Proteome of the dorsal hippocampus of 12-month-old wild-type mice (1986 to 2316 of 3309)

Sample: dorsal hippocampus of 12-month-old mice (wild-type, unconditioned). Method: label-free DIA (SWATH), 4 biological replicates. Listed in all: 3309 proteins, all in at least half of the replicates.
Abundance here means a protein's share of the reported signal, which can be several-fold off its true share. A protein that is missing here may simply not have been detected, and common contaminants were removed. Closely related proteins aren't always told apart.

| rank | gene | description | amount (ppm) | seen in |
| --- | --- | --- | --- | --- |
| 1986 | Btbd8 | BTB/POZ domain-containing protein 8 | 55 | 4/4 |
| 1987 | Arhgef7 | Rho guanine nucleotide exchange factor 7 | 55 | 4/4 |
| 1988 | Itm2b | Integral membrane protein 2B | 55 | 4/4 |
| 1989 | Fermt2 | Fermitin family homolog 2 | 55 | 3/4 |
| 1990 | Gjc2 | Gap junction gamma-2 protein | 55 | 4/4 |
| 1991 | Sdcbp | Syntenin-1 | 55 | 4/4 |
| 1992 | Rtl8b | CAAX box 1 homolog A (Human) | 55 | 4/4 |
| 1993 | Srp68 | Signal recognition particle subunit SRP68 | 55 | 4/4 |
| 1994 | Nt5c2 | Cytosolic purine 5'-nucleotidase | 55 | 4/4 |
| 1995 | Dock4 | Dedicator of cytokinesis protein 4 | 54 | 4/4 |
| 1996 | Aimp1 | Aminoacyl tRNA synthase complex-interacting multifunctional protein 1 | 54 | 4/4 |
| 1997 | Drap1 | Dr1-associated corepressor | 54 | 4/4 |
| 1998 | F3 | Tissue factor | 54 | 4/4 |
| 1999 | Rpl7 | Large ribosomal subunit protein uL30 | 54 | 3/4 |
| 2000 | Specc1 | Cytospin-B | 54 | 4/4 |
| 2001 | Mtnd5 | NADH-ubiquinone oxidoreductase chain 5 | 54 | 4/4 |
| 2002 | Ipo9 | Importin-9 | 54 | 4/4 |
| 2003 | Nop58 | Nucleolar protein 58 | 54 | 4/4 |
| 2004 | Cdh13 | Cadherin-13 | 54 | 4/4 |
| 2005 | Fto | Alpha-ketoglutarate-dependent dioxygenase FTO | 54 | 4/4 |
| 2006 | Thtpa | Thiamine-triphosphatase | 54 | 4/4 |
| 2007 | Tsfm | Elongation factor Ts, mitochondrial | 54 | 4/4 |
| 2008 | Timm9 | Mitochondrial import inner membrane translocase subunit Tim9 | 54 | 4/4 |
| 2009 | Tbca | Tubulin-specific chaperone A | 54 | 4/4 |
| 2010 | Ruvbl1 | RuvB-like 1 | 54 | 4/4 |
| 2011 | Cyp11b1 | steroid 11beta-monooxygenase | 54 | 4/4 |
| 2012 | Dpy19l1 | Protein C-mannosyl-transferase DPY19L1 | 54 | 3/4 |
| 2013 | Ptgr3 | Prostaglandin reductase-3 | 54 | 4/4 |
| 2014 | Echdc2 | Enoyl-CoA hydratase domain-containing protein 2, mitochondrial | 54 | 4/4 |
| 2015 | Slc17a8 | Vesicular glutamate transporter 3 | 54 | 4/4 |
| 2016 | Ero1a | ERO1-like protein alpha | 54 | 4/4 |
| 2017 | Nrbp2 | Nuclear receptor-binding protein 2 | 54 | 4/4 |
| 2018 | Ptp4a1 | Protein tyrosine phosphatase type IVA 1 | 53 | 4/4 |
| 2019 | Clptm1l | Lipid scramblase CLPTM1L | 53 | 3/4 |
| 2020 | Cracdl | Capping protein inhibiting regulator of actin like | 53 | 4/4 |
| 2021 | Kifap3 | Kinesin-associated protein 3 | 53 | 4/4 |
| 2022 | Myo6 | Unconventional myosin-VI | 53 | 4/4 |
| 2023 | Tfrc | Transferrin receptor protein 1 | 53 | 4/4 |
| 2024 | Kcna5 | Potassium voltage-gated channel subfamily A member 5 | 53 | 2/4 |
| 2025 | Hmgn5 | High mobility group nucleosome-binding domain-containing protein 5 | 53 | 4/4 |
| 2026 | Crat | Carnitine O-acetyltransferase | 53 | 3/4 |
| 2027 | Ube3a | Ubiquitin-protein ligase E3A | 53 | 4/4 |
| 2028 | Acad10 | Acyl-CoA dehydrogenase family member 10 | 53 | 4/4 |
| 2029 | Actg2 | Actin, gamma-enteric smooth muscle | 53 | 4/4 |
| 2030 | Dus3l | tRNA-dihydrouridine(47) synthase [NAD(P)(+)]-like | 53 | 4/4 |
| 2031 | Coq8a | Atypical kinase COQ8A, mitochondrial | 53 | 4/4 |
| 2032 | Hdhd3 | Haloacid dehalogenase-like hydrolase domain-containing protein 3 | 53 | 4/4 |
| 2033 | Exoc1 | Exocyst complex component 1 | 53 | 4/4 |
| 2034 | Tbrg4 | FAST kinase domain-containing protein 4 | 53 | 4/4 |
| 2035 | Rgs17 | Regulator of G-protein signaling 17 | 53 | 4/4 |
| 2036 | Thyn1 | Thymocyte nuclear protein 1 | 53 | 3/4 |
| 2037 | Hnrnpul1 | Heterogeneous nuclear ribonucleoprotein U-like protein 1 | 53 | 4/4 |
| 2038 | Ano1 | Anoctamin-1 | 53 | 4/4 |
| 2039 | Atp6v0c | V-type proton ATPase 16 kDa proteolipid subunit c | 53 | 4/4 |
| 2040 | Akap10 | A-kinase anchor protein 10, mitochondrial | 52 | 4/4 |
| 2041 | Thnsl1 | Threonine synthase-like 1 | 52 | 4/4 |
| 2042 | Eif1 | Eukaryotic translation initiation factor 1 | 52 | 4/4 |
| 2043 | Nampt | Nicotinamide phosphoribosyltransferase | 52 | 4/4 |
| 2044 | Gng5 | Guanine nucleotide-binding protein G(I)/G(S)/G(O) subunit gamma-5 | 52 | 3/4 |
| 2045 | Pgm3 | Phosphoacetylglucosamine mutase | 52 | 4/4 |
| 2046 | Unc13a | Protein unc-13 homolog A | 52 | 4/4 |
| 2047 | Aldh9a1 | 4-trimethylaminobutyraldehyde dehydrogenase | 52 | 4/4 |
| 2048 | Vps36 | Vacuolar protein-sorting-associated protein 36 | 52 | 4/4 |
| 2049 | Fahd1 | Oxaloacetate tautomerase FAHD1, mitochondrial | 52 | 4/4 |
| 2050 | Xpo7 | Exportin-7 | 52 | 4/4 |
| 2051 | Golph3 | Golgi phosphoprotein 3 | 52 | 4/4 |
| 2052 | Atp2b2 | Plasma membrane calcium-transporting ATPase 2 | 52 | 3/4 |
| 2053 | Insr | Insulin receptor | 52 | 3/4 |
| 2054 | Sh3bp1 | SH3 domain-binding protein 1 | 52 | 4/4 |
| 2055 | Flot1 | Flotillin-1 | 52 | 4/4 |
| 2056 | Grin2b | Glutamate receptor ionotropic, NMDA 2B | 52 | 4/4 |
| 2057 | Shank1 | SH3 and multiple ankyrin repeat domains protein 1 | 52 | 4/4 |
| 2058 | Zc3h15 | Zinc finger CCCH domain-containing protein 15 | 52 | 3/4 |
| 2059 | Cradd | Death domain-containing protein CRADD | 52 | 4/4 |
| 2060 | Hdac2 | Histone deacetylase 2 | 52 | 4/4 |
| 2061 | Cyth2 | Cytohesin-2 | 52 | 4/4 |
| 2062 | Ube2i | SUMO-conjugating enzyme UBC9 | 52 | 3/4 |
| 2063 | Pabpc4 | Polyadenylate-binding protein | 52 | 4/4 |
| 2064 | Adi1 | Acireductone dioxygenase | 51 | 3/4 |
| 2065 | Crkl | Crk-like protein | 51 | 4/4 |
| 2066 | Ralbp1 | RalA-binding protein 1 | 51 | 4/4 |
| 2067 | Prep | Prolyl endopeptidase | 51 | 4/4 |
| 2068 | Ppox | Protoporphyrinogen oxidase | 51 | 4/4 |
| 2069 | Tspyl4 | Testis-specific Y-encoded-like protein 4 | 51 | 4/4 |
| 2070 | Zfr | Zinc finger RNA-binding protein | 51 | 4/4 |
| 2071 | Rock1/Rock2 | Rho-associated protein kinase 1 | 51 | 4/4 |
| 2072 | Exoc5 | Exocyst complex component 5 | 51 | 4/4 |
| 2073 | Ecpas | Proteasome adapter and scaffold protein ECM29 | 51 | 4/4 |
| 2074 | Sec23a | Protein transport protein Sec23A | 51 | 4/4 |
| 2075 | Ndufa11 | NADH dehydrogenase [ubiquinone] 1 alpha subcomplex subunit 11 | 51 | 3/4 |
| 2076 | Derl1 | Derlin-1 | 51 | 4/4 |
| 2077 | Ipo11 | Importin-11 | 51 | 4/4 |
| 2078 | Scn8a | Sodium channel protein type 8 subunit alpha | 51 | 4/4 |
| 2079 | Elmod1 | ELMO domain-containing protein 1 | 51 | 4/4 |
| 2080 | Alg2 | Alpha-1,3/1,6-mannosyltransferase ALG2 | 51 | 4/4 |
| 2081 | Rab2a | Ras-related protein Rab-2A | 51 | 4/4 |
| 2082 | Arsb | Arylsulfatase B | 51 | 4/4 |
| 2083 | Katnb1 | Katanin p80 WD40 repeat-containing subunit B1 | 51 | 4/4 |
| 2084 | Dnajb1 | DnaJ homolog subfamily B member 1 | 51 | 4/4 |
| 2085 | Mrpl28 | Large ribosomal subunit protein bL28m | 51 | 4/4 |
| 2086 | Tusc2 | Tumor suppressor candidate 2 | 51 | 4/4 |
| 2087 | Nae1 | NEDD8-activating enzyme E1 regulatory subunit | 51 | 4/4 |
| 2088 | Faf2 | FAS-associated factor 2 | 51 | 4/4 |
| 2089 | Bcl2l1 | Bcl-2-like protein 1 | 51 | 4/4 |
| 2090 | Sugt1 | Protein SGT1 homolog | 51 | 4/4 |
| 2091 | Mllt11 | Protein AF1q | 50 | 4/4 |
| 2092 | Sarm1 | NAD(+) hydrolase SARM1 | 50 | 4/4 |
| 2093 | Nrcam | Neuronal cell adhesion molecule | 50 | 3/4 |
| 2094 | Dock3 | Dedicator of cytokinesis protein 3 | 50 | 4/4 |
| 2095 | Dhdh | Trans-1,2-dihydrobenzene-1,2-diol dehydrogenase | 50 | 4/4 |
| 2096 | Lamp5 | Lysosome-associated membrane glycoprotein 5 | 50 | 4/4 |
| 2097 | Ampd2 | AMP deaminase 2 | 50 | 4/4 |
| 2098 | Hras | GTPase HRas | 50 | 4/4 |
| 2099 | Fry | Protein furry homolog | 50 | 4/4 |
| 2100 | Kit | Mast/stem cell growth factor receptor Kit | 50 | 4/4 |
| 2101 | M6pr | Cation-dependent mannose-6-phosphate receptor | 50 | 4/4 |
| 2102 | Wasl | Actin nucleation-promoting factor WASL | 50 | 4/4 |
| 2103 | Ptprn2 | Receptor-type tyrosine-protein phosphatase N2 | 50 | 4/4 |
| 2104 | Acadm | Medium-chain specific acyl-CoA dehydrogenase, mitochondrial | 50 | 4/4 |
| 2105 | Ethe1 | Persulfide dioxygenase ETHE1, mitochondrial | 50 | 4/4 |
| 2106 | Nop16 | Nucleolar protein 16 | 50 | 4/4 |
| 2107 | Bcl2l2 | Bcl-2-like protein 2 | 50 | 3/4 |
| 2108 | Mrpl46 | Large ribosomal subunit protein mL46 | 50 | 4/4 |
| 2109 | Upf1 | Regulator of nonsense transcripts 1 | 50 | 4/4 |
| 2110 | Ubl4a | Ubiquitin-like protein 4A | 50 | 4/4 |
| 2111 | Coq7 | NADPH-dependent 3-demethoxyubiquinone 3-hydroxylase, mitochondrial | 50 | 4/4 |
| 2112 | Arfgef2 | Brefeldin A-inhibited guanine nucleotide-exchange protein 2 | 50 | 4/4 |
| 2113 | Suclg2 | Succinate--CoA ligase [GDP-forming] subunit beta, mitochondrial | 50 | 4/4 |
| 2114 | Plcb3 | 1-phosphatidylinositol 4,5-bisphosphate phosphodiesterase beta-3 | 50 | 3/4 |
| 2115 | Nt5c3b | 7-methylguanosine phosphate-specific 5'-nucleotidase | 50 | 4/4 |
| 2116 | Tnfaip8 | Tumor necrosis factor alpha-induced protein 8 | 50 | 4/4 |
| 2117 | Galc | Galactocerebrosidase | 50 | 4/4 |
| 2118 | Lzic | Protein LZIC | 50 | 4/4 |
| 2119 | Rpp14 | Hydroxyacyl-thioester dehydratase type 2 | 50 | 4/4 |
| 2120 | Mlycd | Malonyl-CoA decarboxylase, mitochondrial | 50 | 4/4 |
| 2121 | Tmpo | Lamina-associated polypeptide 2, isoforms beta/delta/epsilon/gamma | 50 | 4/4 |
| 2122 | Ppp6r2 | Serine/threonine-protein phosphatase 6 regulatory subunit 2 | 49 | 4/4 |
| 2123 | Ptprd | Receptor-type tyrosine-protein phosphatase delta | 49 | 4/4 |
| 2124 | Adam23 | Disintegrin and metalloproteinase domain-containing protein 23 | 49 | 4/4 |
| 2125 | Pank2 | Pantothenate kinase 2, mitochondrial | 49 | 3/4 |
| 2126 | Dtna | Dystrobrevin alpha | 49 | 4/4 |
| 2127 | Commd9 | COMM domain-containing protein 9 | 49 | 4/4 |
| 2128 | Serpinb6 | Serpin B6 | 49 | 4/4 |
| 2129 | Pcbp3 | Poly(rC)-binding protein 3 | 49 | 4/4 |
| 2130 | Poglut3 | Protein O-glucosyltransferase 3 | 49 | 4/4 |
| 2131 | Snx3 | Sorting nexin-3 | 49 | 4/4 |
| 2132 | Snta1 | Alpha-1-syntrophin | 49 | 4/4 |
| 2133 | Pitpnm1 | Membrane-associated phosphatidylinositol transfer protein 1 | 49 | 3/4 |
| 2134 | Tecr | Very-long-chain enoyl-CoA reductase | 49 | 4/4 |
| 2135 | Cul5 | Cullin-5 | 49 | 4/4 |
| 2136 | Prkcsh | Glucosidase 2 subunit beta | 49 | 4/4 |
| 2137 | Hip1r | Huntingtin-interacting protein 1-related protein | 49 | 4/4 |
| 2138 | Mrpl38 | Large ribosomal subunit protein mL38 | 49 | 4/4 |
| 2139 | Mapk11 | Mitogen-activated protein kinase 11 | 49 | 4/4 |
| 2140 | Pde6d | Retinal rod rhodopsin-sensitive cGMP 3',5'-cyclic phosphodiesterase subunit delta | 49 | 4/4 |
| 2141 | Rab11fip2 | Rab11 family-interacting protein 2 | 49 | 4/4 |
| 2142 | Prdx4 | Peroxiredoxin-4 | 49 | 4/4 |
| 2143 | Dusp3 | Dual specificity protein phosphatase 3 | 49 | 4/4 |
| 2144 | Fam98b | Protein FAM98B | 49 | 4/4 |
| 2145 | Smarce1 | SWI/SNF-related matrix-associated actin-dependent regulator of chromatin subfamily E member 1 | 48 | 4/4 |
| 2146 | Tnks1bp1 | 182 kDa tankyrase-1-binding protein | 48 | 4/4 |
| 2147 | Ppp1r14a | Protein phosphatase 1 regulatory subunit 14A | 48 | 4/4 |
| 2148 | Rwdd2a | RWD domain-containing protein 2A | 48 | 3/4 |
| 2149 | Minar2 | Major intrinsically disordered NOTCH2-binding receptor 1-like homolog | 48 | 4/4 |
| 2150 | Gmps | GMP synthase [glutamine-hydrolyzing] | 48 | 4/4 |
| 2151 | Ado | 2-aminoethanethiol dioxygenase | 48 | 4/4 |
| 2152 | Zer1 | Protein zer-1 homolog | 48 | 4/4 |
| 2153 | Mb21d2 | Nucleotidyltransferase MB21D2 | 48 | 4/4 |
| 2154 | Slitrk1 | SLIT and NTRK-like protein 1 | 48 | 4/4 |
| 2155 | Larp6 | La-related protein 6 | 48 | 4/4 |
| 2156 | Fam3c | Protein FAM3C | 48 | 4/4 |
| 2157 | Rras | Ras-related protein R-Ras | 48 | 4/4 |
| 2158 | Kif3a | Kinesin-like protein KIF3A | 48 | 4/4 |
| 2159 | Rims2 | Regulating synaptic membrane exocytosis protein 2 | 48 | 3/4 |
| 2160 | Iqgap1 | Ras GTPase-activating-like protein IQGAP1 | 48 | 4/4 |
| 2161 | Rab3gap2 | Rab3 GTPase-activating protein non-catalytic subunit | 48 | 4/4 |
| 2162 | Ppp3ca | Protein phosphatase 3 catalytic subunit alpha | 48 | 3/4 |
| 2163 | Elmo1 | Engulfment and cell motility protein 1 | 48 | 4/4 |
| 2164 | Lrrc8c | Volume-regulated anion channel subunit LRRC8C | 48 | 4/4 |
| 2165 | Rmdn1 | Regulator of microtubule dynamics protein 1 | 48 | 4/4 |
| 2166 | Tmem14c | Transmembrane protein 14C | 48 | 3/4 |
| 2167 | Otud6b | Deubiquitinase OTUD6B | 48 | 4/4 |
| 2168 | Abce1 | ATP-binding cassette sub-family E member 1 | 48 | 4/4 |
| 2169 | Mdp1 | Magnesium-dependent phosphatase 1 | 48 | 4/4 |
| 2170 | Clasp2 | CLIP-associating protein 2 | 48 | 4/4 |
| 2171 | Zfp324 | Zinc finger protein 324 | 48 | 4/4 |
| 2172 | Nans | N-acetylneuraminate-9-phosphate synthase | 48 | 4/4 |
| 2173 | Ptrh2 | Peptidyl-tRNA hydrolase 2, mitochondrial | 48 | 4/4 |
| 2174 | Bag5 | BAG family molecular chaperone regulator 5 | 47 | 4/4 |
| 2175 | Syt12 | Synaptotagmin-12 | 47 | 4/4 |
| 2176 | Strip1 | Striatin-interacting protein 1 | 47 | 4/4 |
| 2177 | Srsf7 | Serine/arginine-rich splicing factor 7 | 47 | 4/4 |
| 2178 | Gtpbp1 | GTP-binding protein 1 | 47 | 4/4 |
| 2179 | Fhip2a | FHF complex subunit HOOK interacting protein 2A | 47 | 4/4 |
| 2180 | Eif3h | Eukaryotic translation initiation factor 3 subunit H | 47 | 4/4 |
| 2181 | Ndufaf4 | NADH dehydrogenase [ubiquinone] 1 alpha subcomplex assembly factor 4 | 47 | 4/4 |
| 2182 | Cdh6 | Cadherin-6 | 47 | 4/4 |
| 2183 | Cpq | Carboxypeptidase Q | 47 | 4/4 |
| 2184 | Dcstamp | Dendritic cell-specific transmembrane protein | 47 | 4/4 |
| 2185 | Fbxo7 | F-box only protein 7 | 47 | 4/4 |
| 2186 | Tmco1 | Calcium load-activated calcium channel | 47 | 4/4 |
| 2187 | Ube4b | Ubiquitin conjugation factor E4 B | 47 | 4/4 |
| 2188 | Anks1b | Ankyrin repeat and sterile alpha motif domain-containing protein 1B | 47 | 4/4 |
| 2189 | Vps13c | Intermembrane lipid transfer protein VPS13C | 47 | 4/4 |
| 2190 | Mrpl44 | Large ribosomal subunit protein mL44 | 47 | 4/4 |
| 2191 | Hnrnpl | Heterogeneous nuclear ribonucleoprotein L | 47 | 4/4 |
| 2192 | Cend1 | Cell cycle exit and neuronal differentiation protein 1 | 47 | 4/4 |
| 2193 | Cacna1b/Cacna1a | Voltage-dependent N-type calcium channel subunit alpha-1B | 47 | 4/4 |
| 2194 | Dgke | Diacylglycerol kinase epsilon | 47 | 4/4 |
| 2195 | Grpel1 | GrpE protein homolog 1, mitochondrial | 47 | 4/4 |
| 2196 | Gucy1a2 | Guanylate cyclase soluble subunit alpha-2 | 47 | 4/4 |
| 2197 | Cd44 | CD44 antigen | 47 | 4/4 |
| 2198 | Anxa4 | Annexin A4 | 47 | 4/4 |
| 2199 | Rnf123 | E3 ubiquitin-protein ligase RNF123 | 47 | 4/4 |
| 2200 | Rnf170 | E3 ubiquitin-protein ligase RNF170 | 46 | 4/4 |
| 2201 | Armc6 | Armadillo repeat-containing protein 6 | 46 | 4/4 |
| 2202 | Ubr4 | E3 ubiquitin-protein ligase UBR4 | 46 | 4/4 |
| 2203 | Nup98 | Nuclear pore complex protein Nup98-Nup96 | 46 | 4/4 |
| 2204 | Slc25a18 | Mitochondrial glutamate carrier 2 | 46 | 4/4 |
| 2205 | Nudt7 | Peroxisomal coenzyme A diphosphatase NUDT7 | 46 | 4/4 |
| 2206 | Cnot10 | CCR4-NOT transcription complex subunit 10 | 46 | 4/4 |
| 2207 | Ugt8 | 2-hydroxyacylsphingosine 1-beta-galactosyltransferase | 46 | 4/4 |
| 2208 | Sh3glb1 | Endophilin-B1 | 46 | 4/4 |
| 2209 | Mrpl12 | Large ribosomal subunit protein bL12m | 46 | 4/4 |
| 2210 | Dcun1d3 | DCN1-like protein 3 | 46 | 4/4 |
| 2211 | Rab4b | Ras-related protein Rab-4B | 46 | 4/4 |
| 2212 | Mvk | Mevalonate kinase | 46 | 4/4 |
| 2213 | Higd1a | HIG1 domain family member 1A, mitochondrial | 46 | 4/4 |
| 2214 | Uros | Uroporphyrinogen-III synthase | 46 | 4/4 |
| 2215 | Carmil2 | Capping protein, Arp2/3 and myosin-I linker protein 2 | 46 | 4/4 |
| 2216 | Nsfl1c | NSFL1 cofactor p47 | 46 | 4/4 |
| 2217 | Stx6 | Syntaxin-6 | 46 | 4/4 |
| 2218 | Elob | Elongin-B | 46 | 4/4 |
| 2219 | Fmn2 | Formin-2 | 46 | 4/4 |
| 2220 | Tmx1 | Thioredoxin-related transmembrane protein 1 | 46 | 4/4 |
| 2221 | Mrps2 | Small ribosomal subunit protein uS2m | 46 | 4/4 |
| 2222 | Kbtbd11 | Kelch repeat and BTB domain-containing protein 11 | 46 | 4/4 |
| 2223 | Arfgef3 | Brefeldin A-inhibited guanine nucleotide-exchange protein 3 | 46 | 4/4 |
| 2224 | Flad1 | FAD synthase | 46 | 4/4 |
| 2225 | Kif3b | Kinesin-like protein KIF3B | 46 | 4/4 |
| 2226 | Rapgef4 | Rap guanine nucleotide exchange factor 4 | 46 | 4/4 |
| 2227 | Ensa | Alpha-endosulfine | 46 | 4/4 |
| 2228 | Ccdc6 | Coiled-coil domain-containing protein 6 | 45 | 4/4 |
| 2229 | Ilk | Scaffold protein ILK | 45 | 4/4 |
| 2230 | Scyl2 | SCY1-like protein 2 | 45 | 4/4 |
| 2231 | Anpep | Aminopeptidase N | 45 | 4/4 |
| 2232 | Qars1 | Glutamine--tRNA ligase | 45 | 4/4 |
| 2233 | Dcun1d1 | DCN1-like protein 1 | 45 | 4/4 |
| 2234 | Iqsec2 | IQ motif and SEC7 domain-containing protein 2 | 45 | 4/4 |
| 2235 | Timm10 | Mitochondrial import inner membrane translocase subunit Tim10 | 45 | 4/4 |
| 2236 | Pdcd5 | Programmed cell death protein 5 | 45 | 3/4 |
| 2237 | Copa | Coatomer subunit alpha | 45 | 4/4 |
| 2238 | Armc8 | Armadillo repeat-containing protein 8 | 45 | 4/4 |
| 2239 | Mapk10 | Mitogen-activated protein kinase 10 | 45 | 3/4 |
| 2240 | Hspa2 | Heat shock-related 70 kDa protein 2 | 45 | 3/4 |
| 2241 | Ddb1 | DNA damage-binding protein 1 | 45 | 4/4 |
| 2242 | Erbin | Erbin | 45 | 4/4 |
| 2243 | Rprd1a | Regulation of nuclear pre-mRNA domain-containing protein 1A | 45 | 3/4 |
| 2244 | Braf | Serine/threonine-protein kinase B-raf | 45 | 4/4 |
| 2245 | Ids | Iduronate 2-sulfatase | 45 | 4/4 |
| 2246 | Slc18a2 | Synaptic vesicular amine transporter | 45 | 4/4 |
| 2247 | Dlg3 | Disks large homolog 3 | 45 | 4/4 |
| 2248 | Habp4 | Intracellular hyaluronan-binding protein 4 | 45 | 4/4 |
| 2249 | Slc39a10 | Zinc transporter ZIP10 | 45 | 3/4 |
| 2250 | Rundc3a | RUN domain-containing protein 3A | 45 | 4/4 |
| 2251 | Ranbp17 | Ran-binding protein 17 | 45 | 3/4 |
| 2252 | Scamp5 | Secretory carrier-associated membrane protein 5 | 45 | 4/4 |
| 2253 | Slc17a7 | Vesicular glutamate transporter 1 | 45 | 4/4 |
| 2254 | Rnf14 | E3 ubiquitin-protein ligase RNF14 | 44 | 4/4 |
| 2255 | Alpl | Alkaline phosphatase, tissue-nonspecific isozyme | 44 | 3/4 |
| 2256 | Mtmr2 | Phosphatidylinositol-3,5-bisphosphate 3-phosphatase MTMR2 | 44 | 4/4 |
| 2257 | Agap2 | Arf-GAP with GTPase, ANK repeat and PH domain-containing protein 2 | 44 | 4/4 |
| 2258 | Dcakd | Dephospho-CoA kinase domain-containing protein | 44 | 4/4 |
| 2259 | Celf4 | CUGBP Elav-like family member 4 | 44 | 4/4 |
| 2260 | Armt1 | Damage-control phosphatase ARMT1 | 44 | 3/4 |
| 2261 | Smpd3 | Sphingomyelin phosphodiesterase 3 | 44 | 4/4 |
| 2262 | Cnksr2 | Connector enhancer of kinase suppressor of ras 2 | 44 | 4/4 |
| 2263 | Clcc1 | Chloride channel CLIC-like protein 1 | 44 | 4/4 |
| 2264 | Eif4g3 | Eukaryotic translation initiation factor 4 gamma 3 | 44 | 4/4 |
| 2265 | Pip4k2b | Phosphatidylinositol 5-phosphate 4-kinase type-2 beta | 44 | 3/4 |
| 2266 | Cxadr | Coxsackievirus and adenovirus receptor homolog | 44 | 4/4 |
| 2267 | Chkb | Choline/ethanolamine kinase | 44 | 4/4 |
| 2268 | Mrps35 | Small ribosomal subunit protein mS35 | 44 | 4/4 |
| 2269 | Dab2ip | Disabled homolog 2-interacting protein | 44 | 4/4 |
| 2270 | Timm8a1 | Mitochondrial import inner membrane translocase subunit Tim8 A | 44 | 4/4 |
| 2271 | Eloc | Elongin-C | 44 | 4/4 |
| 2272 | Myg1 | MYG1 exonuclease | 44 | 4/4 |
| 2273 | Ndufb11 | NADH dehydrogenase [ubiquinone] 1 beta subcomplex subunit 11, mitochondrial | 44 | 4/4 |
| 2274 | Eif2s2 | Eukaryotic translation initiation factor 2 subunit 2 | 44 | 4/4 |
| 2275 | Tmc7 | Transmembrane channel-like protein 7 | 44 | 4/4 |
| 2276 | Idi1 | Isopentenyl-diphosphate Delta-isomerase 1 | 44 | 4/4 |
| 2277 | Vamp1 | Vesicle-associated membrane protein 1 | 44 | 3/4 |
| 2278 | Cbx5 | Chromobox protein homolog 5 | 44 | 3/4 |
| 2279 | Pdk2 | [Pyruvate dehydrogenase (acetyl-transferring)] kinase isozyme 2, mitochondrial | 44 | 3/4 |
| 2280 | Rpl36 | Large ribosomal subunit protein eL36 | 44 | 4/4 |
| 2281 | Tbc1d13 | TBC1 domain family member 13 | 44 | 4/4 |
| 2282 | Nacad | NAC-alpha domain-containing protein 1 | 44 | 4/4 |
| 2283 | Prkcd | Protein kinase C delta type | 44 | 4/4 |
| 2284 | U2af2 | Splicing factor U2AF 65 kDa subunit | 43 | 4/4 |
| 2285 | Retreg1 | Reticulophagy regulator 1 | 43 | 3/4 |
| 2286 | Copg1 | Coatomer subunit gamma-1 | 43 | 4/4 |
| 2287 | Cul4b | Cullin-4B | 43 | 4/4 |
| 2288 | Ublcp1 | Ubiquitin-like domain-containing CTD phosphatase 1 | 43 | 4/4 |
| 2289 | Ctsl | Procathepsin L | 43 | 4/4 |
| 2290 | Dnaja4 | DnaJ homolog subfamily A member 4 | 43 | 4/4 |
| 2291 | Ovca2 | Esterase OVCA2 | 43 | 4/4 |
| 2292 | Faf1 | FAS-associated factor 1 | 43 | 4/4 |
| 2293 | Emb | Embigin | 43 | 4/4 |
| 2294 | Rps16 | Small ribosomal subunit protein uS9 | 43 | 4/4 |
| 2295 | Cnst | Consortin | 43 | 3/4 |
| 2296 | Agl | Glycogen debranching enzyme | 43 | 4/4 |
| 2297 | Lamtor1 | Ragulator complex protein LAMTOR1 | 43 | 4/4 |
| 2298 | Tmem278 | Transmembrane protein 278 | 43 | 4/4 |
| 2299 | Kpna6 | Importin subunit alpha-7 | 43 | 4/4 |
| 2300 | Mecp2 | Methyl-CpG-binding protein 2 | 43 | 3/4 |
| 2301 | Hace1 | E3 ubiquitin-protein ligase HACE1 | 43 | 4/4 |
| 2302 | Ca4 | Carbonic anhydrase 4 | 43 | 4/4 |
| 2303 | Oxr1 | Oxidation resistance protein 1 | 43 | 4/4 |
| 2304 | Tprg1l | Tumor protein p63-regulated gene 1-like protein | 43 | 4/4 |
| 2305 | Clic1 | Chloride intracellular channel protein 1 | 43 | 4/4 |
| 2306 | Vps26a | Vacuolar protein sorting-associated protein 26A | 43 | 4/4 |
| 2307 | Grm5 | Metabotropic glutamate receptor 5 | 43 | 4/4 |
| 2308 | Plcb4 | 1-phosphatidylinositol 4,5-bisphosphate phosphodiesterase | 43 | 3/4 |
| 2309 | Nsmf | NMDA receptor synaptonuclear signaling and neuronal migration factor | 43 | 4/4 |
| 2310 | Tanc2 | Protein TANC2 | 43 | 4/4 |
| 2311 | Gyg1 | Glycogenin-1 | 43 | 4/4 |
| 2312 | Samd14 | Sterile alpha motif domain-containing protein 14 | 42 | 3/4 |
| 2313 | Srp19 | Signal recognition particle 19 kDa protein | 42 | 4/4 |
| 2314 | Nrxn1 | Neurexin-1 | 42 | 4/4 |
| 2315 | Ppp1r12a | Protein phosphatase 1 regulatory subunit 12A | 42 | 4/4 |
| 2316 | Hectd4 | HECT domain E3 ubiquitin protein ligase 4 | 42 | 4/4 |